**Coatomer subunit gamma (copg1) in Xenopus tropicalis**

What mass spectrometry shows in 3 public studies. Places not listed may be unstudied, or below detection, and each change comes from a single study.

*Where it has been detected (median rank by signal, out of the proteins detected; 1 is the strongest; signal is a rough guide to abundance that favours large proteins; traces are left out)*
embryo: no. 210 of 1900 (1 study)
back skin: no. 450 of 2100 (1 study)
toe tip with claw: no. 460 of 2100 (1 study)
toe tip: no. 720 of 2300 (1 study)

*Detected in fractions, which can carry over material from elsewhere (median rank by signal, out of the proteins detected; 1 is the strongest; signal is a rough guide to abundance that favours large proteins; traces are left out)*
skin, stratum corneum: no. 220 of 1200 (1 study)

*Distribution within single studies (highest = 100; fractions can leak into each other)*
toe tip with claw 100, back skin 91, toe tip 39

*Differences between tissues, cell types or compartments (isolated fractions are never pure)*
clawless outer toe tips vs back skin — Xenopus tropicalis — 2.3x lower (n=3)